**atpB (ATP synthase subunit a) in Bacillus subtilis [P37813]**

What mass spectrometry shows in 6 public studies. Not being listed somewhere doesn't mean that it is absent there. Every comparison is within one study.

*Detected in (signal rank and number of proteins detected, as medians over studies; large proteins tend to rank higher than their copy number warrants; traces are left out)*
• cultured cells: rank 800 of 1700 (4 studies, 540 to 1100)
• spores: rank 1100 of 1800 (1 study)

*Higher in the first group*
• stressosome component deletion vs wild type, untreated — Bacillus subtilis PY79 cells with clean deletion of rsbRA-rsbS and all other stressosome components vs Bacillus subtilis PY79 wild-type cells — 1.7× (n=3)

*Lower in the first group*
• 3% ethanol (60 min) vs untreated, in stressosome deletion strain — Bacillus subtilis PY79 cells with clean deletion of rsbRA-rsbS and all other stressosome components — 3.2× (n=3)
• 20 h vs 8 h of biofilm growth — pellicle biofilm of Bacillus subtilis NCIB 3610 — 2.1× (n=3)